## set-27 – SET (Trithorax/polycomb) domain containing, Caenorhabditis elegans [Q9BL48]

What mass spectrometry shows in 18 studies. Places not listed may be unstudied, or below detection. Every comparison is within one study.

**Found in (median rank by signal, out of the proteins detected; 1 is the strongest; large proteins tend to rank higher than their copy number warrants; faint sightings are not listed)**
- young adult	rank 1400 of 5200 (2 studies, 1400 to 1500)
- larva	rank 1200 of 3300 (1 study)
- whole animal	rank 1700 of 4700 (4 studies, 1300 to 1900)
- dauer larva	rank 1600 of 3100 (1 study)
- whole organism	rank 2200 of 4800 (4 studies, 1900 to 2400)
- whole body	rank 2300 of 5100 (4 studies, 2000 to 2400)

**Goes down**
- insoluble protein aggregates from Caenorhabditis elegans; day 6 vs day 0, wild type: 2.3x (n=3)
- soluble fraction of lysate from non-synchronized hsp-17 deletion Caenorhabditis elegans heated at 37 °C; added Hsp17 vs no added chaperone: 2x (n=4)
- soluble fraction of lysate from non-synchronized hsp-17 deletion Caenorhabditis elegans heated at 37 °C; added Sip1 vs no added chaperone: 1.7x (n=4)
- insoluble fraction of lysate from non-synchronized hsp-17 deletion Caenorhabditis elegans heated at 37 °C; added Hsp16.2 vs no added chaperone: 1.9x (n=4)
- 1-day-old adult Caenorhabditis elegans sek-1 mutant worms; cisplatin (300 ug/ml, 6 h) vs untreated, in sek-1 mutants: 1.3x (n=4)

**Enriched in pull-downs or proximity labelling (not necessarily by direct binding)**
- TurboID proximity-labelling pull-downs from adult Caenorhabditis elegans; TurboID::NPP-14 pull-down vs TurboID::PIE-1 3'UTR control: 2.1x (n=3)